== Homo sapiens Protein SPATA31F1 (SPATA31F1) ==

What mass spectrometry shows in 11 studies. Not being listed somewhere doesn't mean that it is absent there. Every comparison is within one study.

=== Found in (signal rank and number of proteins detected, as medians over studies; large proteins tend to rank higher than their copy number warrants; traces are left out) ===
  sperm	no. 590 of 2400 (8 studies, middle half 410 to 870)
  pancreatic neuroendocrine neoplasm	no. 4000 of 7000 (1 study)

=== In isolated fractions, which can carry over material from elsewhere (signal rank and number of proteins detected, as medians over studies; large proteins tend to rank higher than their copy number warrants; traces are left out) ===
  THP-1 cells, culture medium	no. 570 of 2000 (1 study)

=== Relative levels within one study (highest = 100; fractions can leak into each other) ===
  NCI-H1437 cells culture medium 100

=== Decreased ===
  TNF plus cycloheximide (24 h) vs before treatment, in culture supernatant of human THP-1 cells: 3-fold (n=4)